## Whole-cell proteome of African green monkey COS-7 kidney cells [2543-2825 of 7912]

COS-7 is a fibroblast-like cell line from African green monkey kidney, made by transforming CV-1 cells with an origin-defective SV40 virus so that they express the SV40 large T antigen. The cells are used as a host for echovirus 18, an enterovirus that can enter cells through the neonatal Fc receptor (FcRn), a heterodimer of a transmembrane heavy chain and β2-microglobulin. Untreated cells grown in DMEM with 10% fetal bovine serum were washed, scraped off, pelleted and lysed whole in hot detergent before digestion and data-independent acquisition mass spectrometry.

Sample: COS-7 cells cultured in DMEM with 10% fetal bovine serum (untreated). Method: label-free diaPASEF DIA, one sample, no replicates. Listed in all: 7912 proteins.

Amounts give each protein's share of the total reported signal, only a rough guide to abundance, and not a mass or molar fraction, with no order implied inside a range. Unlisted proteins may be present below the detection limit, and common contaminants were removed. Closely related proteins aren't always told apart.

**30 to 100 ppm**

| gene | description |
| --- | --- |
| A0A0D9QZL7 | Dynactin subunit 4 |
| A0A0D9R0K9 | Protein phosphatase 1 regulatory subunit 7 |
| A0A0D9R192 | C2H2-type domain-containing protein |
| A0A0D9R3D9 | DOCKER domain-containing protein |
| A0A0D9R3G2 | Reticulon |
| A0A0D9R5K9 | Membrane magnesium transporter |
| A0A0D9R5P2 | Large ribosomal subunit protein mL49 |
| A0A0D9R7W0 | Ig-like domain-containing protein |
| A0A0D9RFZ9 | Dynactin subunit 4 |
| A0A0D9RIC6 | Acylphosphatase |
| A0A0D9RL54 | Coiled-coil-helix-coiled-coil-helix domain containing 3 |
| A0A0D9RRQ8 | Ribosomal RNA-processing protein 14/surfeit locus protein 6 C-terminal domain-containing protein |
| A0A0D9RTL9 | Catenin alpha-2 |
| A0A0D9RVT7 | Small integral membrane protein 20 |
| A0A0D9S700 | Zinc finger Ran-binding domain-containing protein 2 |
| A0A0D9SAI1 | Prefoldin subunit 3 |
| A0A0D9SE17 | 2-iminobutanoate/2-iminopropanoate deaminase |
| ACAD11 | Acyl-CoA dehydrogenase family member 11 |
| ACBD3 | Golgi resident protein GCP60 |
| ACOX1 | Acyl-coenzyme A oxidase |
| AGPAT2 | 1-acyl-sn-glycerol-3-phosphate acyltransferase |
| AGRN | Agrin |
| AIDA | Axin interactor, dorsalization-associated protein |
| AIP | peptidylprolyl isomerase |
| AKR1C3 | Aldo-keto reductase family 1 member C3 |
| ALDH1B1 | aldehyde dehydrogenase (NAD(+)) |
| ALDH4A1 | Multifunctional fusion protein |
| ANK2 | Ankyrin 2 |
| ANKLE2 | Ankyrin repeat and LEM domain-containing protein 2 |
| ARL6IP4 | ADP-ribosylation factor-like protein 6-interacting protein 4 |
| ASCC2 | Activating signal cointegrator 1 complex subunit 2 |
| ASRGL1 | Isoaspartyl peptidase/L-asparaginase |
| ATAD2 | ATPase family AAA domain-containing protein 2 |
| ATG4B | Cysteine protease |
| BAG3 | BAG family molecular chaperone regulator 3 |
| BLVRB | Flavin reductase (NADPH) |
| BRI3BP | BRI3 binding protein |
| CAP2 | Adenylyl cyclase-associated protein |
| CAVIN3 | Caveolae associated protein 3 |
| CBS | Cystathionine beta-synthase |
| CC2D1A | Coiled-coil and C2 domain-containing protein 1A |
| CD63 | Tetraspanin |
| CGNL1 | Cingulin like 1 |
| CHD8 | Chromodomain-helicase-DNA-binding protein 8 |
| CHTF18 | Chromosome transmission fidelity protein 18 homolog |
| CLIP1 | CAP-Gly domain containing linker protein 1 |
| CLPB | Mitochondrial disaggregase |
| CLPP | ATP-dependent Clp protease proteolytic subunit |
| CLPTM1L | Lipid scramblase CLPTM1L |
| CMSS1 | Cms1 ribosomal small subunit homolog |
| CNOT9 | CCR4-NOT transcription complex subunit 9 |
| COASY | Bifunctional coenzyme A synthase |
| COMMD2 | COMM domain containing 2 |
| COQ4 | Ubiquinone biosynthesis protein COQ4 homolog, mitochondrial |
| COX19 | Cytochrome c oxidase assembly protein COX19 |
| CRAT | Carnitine O-acetyltransferase |
| CUL4B | Cullin-4B |
| CWF19L1 | CWF19-like protein 1 |
| CXXC1 | CXXC-type zinc finger protein 1 |
| CYP20A1 | Cytochrome P450 family 20 subfamily A member 1 |
| CYTH1 | Cytohesin 1 |
| DCK | Deoxycytidine kinase |
| DDX3X | RNA helicase |
| DDX51 | ATP-dependent RNA helicase |
| DEGS1 | Sphingolipid delta(4)-desaturase DES1 |
| DENND4C | DENN domain containing 4C |
| DLG5 | Disks large homolog 5 |
| DST | Dystonin |
| DUS2 | tRNA-dihydrouridine(20) synthase |
| EDC3 | Enhancer of mRNA-decapping protein 3 |
| EGFR | Receptor protein-tyrosine kinase |
| EGLN1 | hypoxia-inducible factor-proline dioxygenase |
| ELOVL5 | Elongation of very long chain fatty acids protein 5 |
| EMC2 | ER membrane protein complex subunit 2 |
| ENDOG | Endonuclease |
| EP300 | histone acetyltransferase |
| EPB41 | Protein 4.1 |
| ERCC6L | DNA excision repair protein ERCC-6-like |
| ERF | ETS2 repressor factor |
| ERLIN1 | Erlin |
| ESYT2 | Extended synaptotagmin-2 |
| EXD2 | Exonuclease 3'-5' domain-containing protein 2 |
| EXOSC2 | Exosome complex component RRP4 |
| EXOSC8 | Exosome complex component RRP43 |
| FMNL3 | Formin like 3 |
| FMR1 | Fragile X messenger ribonucleoprotein 1 |
| FOXP1 | Forkhead box P1 |
| FTO | Alpha-ketoglutarate-dependent dioxygenase FTO |
| GABARAP | GABA type A receptor-associated protein |
| GALK2 | N-acetylgalactosamine kinase |
| GALNT1 | Polypeptide N-acetylgalactosaminyltransferase |
| GFUS | GDP-L-fucose synthase |
| GLG1 | Golgi apparatus protein 1 |
| GLMN | Glomulin, FKBP associated protein |
| GMPPA | Mannose-1-phosphate guanylyltransferase regulatory subunit alpha |
| GNAQ | Guanine nucleotide-binding protein subunit alpha |
| GNG5B | Guanine nucleotide-binding protein subunit gamma |
| GNL3L | Guanine nucleotide-binding protein-like 3-like protein |
| GNPAT | Dihydroxyacetone phosphate acyltransferase |
| GON7 | GON7 subunit of KEOPS complex |
| GPC1 | Glypican-1 |
| GPRC5C | G protein-coupled receptor class C group 5 member C |
| GRHPR | Glyoxylate reductase/hydroxypyruvate reductase |
| GRSF1 | G-rich sequence factor 1 |
| GSK3A | [tau protein] kinase |
| GTF2F2 | General transcription factor IIF subunit 2 |
| GTF3C5 | General transcription factor 3C polypeptide 5 |
| GTPBP10 | GTP-binding protein 10 |
| H1-3 | H1.3 linker histone, cluster member |
| HDDC2 | 5'-deoxynucleotidase HDDC2 |
| HDGFL2 | Hepatoma-derived growth factor-related protein 2 |
| HDHD2 | Haloacid dehalogenase-like hydrolase domain-containing protein 2 |
| HEBP1 | Heme-binding protein 1 |
| HERC4 | Probable E3 ubiquitin-protein ligase HERC4 |
| HLTF | Helicase-like transcription factor |
| HSPA13 | Heat shock 70 kDa protein 13 |
| IMPDH1 | Inosine-5'-monophosphate dehydrogenase |
| INF2 | Inverted formin-2 |
| INTS1 | Integrator complex subunit 1 |
| IRF3 | Interferon regulatory factor 3 |
| ITGB5 | Integrin beta |
| ITSN2 | Intersectin 2 |
| JMJD6 | Bifunctional arginine demethylase and lysyl-hydroxylase JMJD6 |
| KDM3B | Lysine-specific demethylase |
| KIF4B | Kinesin family member 4B |
| KIRREL1 | Kin of IRRE-like protein 1 |
| KNOP1 | Lysine rich nucleolar protein 1 |
| LACTB | Serine beta-lactamase-like protein LACTB, mitochondrial |
| LAMTOR1 | Ragulator complex protein LAMTOR1 |
| LANCL1 | Glutathione S-transferase LANCL1 |
| LANCL2 | LanC-like protein 2 |
| LNPEP | Leucyl-cystinyl aminopeptidase |
| LRRC15 | Leucine rich repeat containing 15 |
| LSM7 | U6 snRNA-associated Sm-like protein LSm7 |
| LTN1 | E3 ubiquitin-protein ligase listerin |
| LUC7L | LUC7 like |
| MARVELD2 | MARVEL domain containing 2 |
| MCMBP | Mini-chromosome maintenance complex-binding protein |
| MCU | Calcium uniporter protein |
| MDP1 | Magnesium-dependent phosphatase 1 |
| MET | Hepatocyte growth factor receptor |
| MGST1 | Microsomal glutathione S-transferase 1 |
| MICAL3 | F-actin monooxygenase |
| MPHOSPH10 | U3 small nucleolar ribonucleoprotein protein MPP10 |
| MPRIP | Myosin phosphatase Rho-interacting protein |
| MRGBP | MRG domain binding protein |
| MRPL27 | Large ribosomal subunit protein bL27m |
| MRPL30 | Large ribosomal subunit protein uL30m |
| MSH3 | DNA mismatch repair protein MSH3 |
| MTARC2 | Mitochondrial amidoxime reducing component 2 |
| MTSS2 | MTSS I-BAR domain containing 2 |
| MVD | Diphosphomevalonate decarboxylase |
| MYD88 | Myeloid differentiation primary response protein MyD88 |
| NAA35 | N-alpha-acetyltransferase 35, NatC auxiliary subunit |
| NBN | Nibrin |
| NCBP2 | Nuclear cap-binding protein subunit 2 |
| NCOR2 | Nuclear receptor corepressor 2 |
| NDUFB5 | NADH dehydrogenase [ubiquinone] 1 beta subcomplex subunit 5, mitochondrial |
| NEK7 | NEK6-subfamily protein kinase |
| NEK9 | Serine/threonine-protein kinase Nek9 |
| NENF | Neudesin |
| NHLRC2 | NHL repeat-containing protein 2 |
| NIP7 | 60S ribosome subunit biogenesis protein NIP7 homolog |
| NLN | Neurolysin, mitochondrial |
| NOL11 | Nucleolar protein 11 |
| NOL9 | Polynucleotide 5'-hydroxyl-kinase NOL9 |
| NOP14 | NOP14 nucleolar protein |
| NPTX1 | Neuronal pentraxin 1 |
| NUDCD1 | NudC domain-containing protein 1 |
| NUP50 | Nuclear pore complex protein Nup50 |
| NVL | Nuclear valosin-containing protein-like |
| OAS3 | 2'-5'-oligoadenylate synthase 3 |
| OS9 | Endoplasmic reticulum lectin |
| PACSIN2 | Protein kinase C and casein kinase substrate in neurons 2 |
| PAF1 | RNA polymerase II-associated factor 1 homolog |
| PAK4 | non-specific serine/threonine protein kinase |
| PDXDC1 | Pyridoxal-dependent decarboxylase domain-containing protein 1 |
| PELO | Protein pelota homolog |
| PFDN1 | Prefoldin subunit 1 |
| PFDN4 | Prefoldin subunit 4 |
| PLPBP | Pyridoxal phosphate homeostasis protein |
| PODXL | Podocalyxin |
| POFUT1 | GDP-fucose protein O-fucosyltransferase 1 |
| POLA2 | DNA polymerase alpha subunit B |
| POLR1G | DNA-directed RNA polymerase I subunit RPA34 |
| POLR2H | DNA-directed RNA polymerases I, II, and III subunit RPABC3 |
| PPFIA1 | PTPRF interacting protein alpha 1 |
| PPP1R14B | Protein phosphatase 1 regulatory subunit 14 |
| PPP3CA | Serine/threonine-protein phosphatase |
| PPP4R3A | SMEK homolog 1 |
| PPP6R3 | Protein phosphatase 6 regulatory subunit 3 |
| PRKAG1 | 5'-AMP-activated protein kinase subunit gamma-1 |
| PRKCI | protein kinase C |
| PRMT3 | Protein arginine N-methyltransferase 3 |
| PRPF38B | Pre-mRNA-splicing factor 38B |
| PRPF4 | U4/U6 small nuclear ribonucleoprotein Prp4 |
| PRRC1 | Protein PRRC1 |
| PSMG1 | Proteasome assembly chaperone 1 |
| PTDSS1 | Phosphatidylserine synthase |
| PXN | Paxillin |
| RAB35 | Ras-related protein Rab-35 |
| RANBP3 | Ran-binding protein 3 |
| RAP2B | Ras-related protein Rap-2 |
| RAP2C | Ras-related protein Rap-2 |
| RAPH1 | Ras association (RalGDS/AF-6) and pleckstrin homology domains 1 |
| RBM27 | RNA-binding protein 27 |
| RHOT1 | Mitochondrial Rho GTPase |
| RIC8A | Synembryn |
| ROCK2 | Rho-associated protein kinase |
| RPAP3 | RNA polymerase II-associated protein 3 |
| RPRD1A | Regulation of nuclear pre-mRNA domain-containing protein |
| RPS19BP1 | Active regulator of SIRT1 |
| RPS27A | Ubiquitin-ribosomal protein eS31 fusion protein |
| RPS6KA3 | Ribosomal protein S6 kinase |
| RPS6KB1 | Ribosomal protein S6 kinase |
| RRAGC | Ras-related GTP-binding protein |
| RRP8 | Ribosomal RNA-processing protein 8 |
| RTF1 | RNA polymerase-associated protein RTF1 homolog |
| RTL8C | Retrotransposon Gag like 8C |
| RTN4IP1 | NAD(P)H oxidoreductase RTN4IP1, mitochondrial |
| SAAL1 | Protein SAAL1 |
| SACM1L | Phosphatidylinositol-3-phosphatase SAC1 |
| SCAF11 | SR-related CTD associated factor 11 |
| SDF2L1 | Stromal cell derived factor 2 like 1 |
| SEL1L | Protein sel-1 homolog 1 |
| SFN | Stratifin |
| SFXN1 | Sidoreflexin |
| SH3BP4 | SH3 domain-binding protein 4 |
| SHC1 | SHC-transforming protein 1 |
| SIRT1 | protein acetyllysine N-acetyltransferase |
| SLC31A1 | Copper transport protein |
| SLC44A2 | Choline transporter-like protein |
| SMPD4 | Sphingomyelin phosphodiesterase 4 |
| SMYD5 | Protein-lysine N-trimethyltransferase SMYD5 |
| SNAP23 | Synaptosomal-associated protein |
| SNX6 | Sorting nexin 6 |
| SNX9 | Sorting nexin |
| SPINT2 | Kunitz-type protease inhibitor 2 |
| SPNS1 | SPNS lysolipid transporter 1, lysophospholipid |
| SPPL2A | Signal peptide peptidase-like 2A |
| SRSF12 | Serine and arginine rich splicing factor 12 |
| STAM | Signal transducing adaptor molecule |
| STARD13 | StAR-related lipid transfer protein 13 |
| STRIP1 | Striatin-interacting protein 1 |
| STUB1 | E3 ubiquitin-protein ligase CHIP |
| SUPT6H | Transcription elongation factor spt6 |
| SYAP1 | Synapse-associated protein 1 |
| TBC1D10B | TBC1 domain family member 10B |
| TFB1M | rRNA adenine N(6)-methyltransferase |
| THOC1 | THO complex subunit 1 |
| TIA1 | Cytotoxic granule associated RNA binding protein TIA1 |
| TIMM22 | Mitochondrial import inner membrane translocase subunit TIM22 |
| TJP2 | Tight junction protein 2 |
| TMEM11 | Transmembrane protein 11 |
| TMEM167A | Protein kish |
| TMEM201 | Transmembrane protein 201 |
| TOLLIP | Toll-interacting protein |
| TP53RK | non-specific serine/threonine protein kinase |
| TPMT | Thiopurine S-methyltransferase |
| TPP1 | Tripeptidyl-peptidase 1 |
| TRAPPC5 | Trafficking protein particle complex subunit 5 |
| TRMT2A | tRNA (uracil-5-)-methyltransferase homolog A |
| TRMT5 | tRNA (guanine(37)-N1)-methyltransferase |
| TSPAN14 | Tetraspanin |
| TST | Sulfurtransferase |
| TWF2 | Twinfilin actin binding protein 2 |
| TXN2 | Thioredoxin, mitochondrial |
| TXNRD1 | Thioredoxin reductase 1, cytoplasmic |
| UBE2H | Ubiquitin-conjugating enzyme E2 H |
| UBFD1 | Ubiquitin domain-containing protein UBFD1 |
| UNC119B | Unc-119 lipid binding chaperone B |
| VPS11 | Vacuolar protein sorting-associated protein 11 homolog |
| VPS29 | Vacuolar protein sorting-associated protein 29 |
| WAPL | Wings apart-like protein homolog |
| WASHC1 | WH2 domain-containing protein |
| WDR33 | pre-mRNA 3' end processing protein WDR33 |
| WDR46 | WD repeat-containing protein 46 |
| YIPF5 | Protein YIPF |
| YTHDC1 | YTH domain-containing family protein |
| ZFYVE16 | Zinc finger FYVE domain-containing protein 16 |
| ZNF622 | Cytoplasmic 60S subunit biogenesis factor ZNF622 |
| ZW10 | Centromere/kinetochore protein zw10 homolog |
| ZWILCH | Protein zwilch |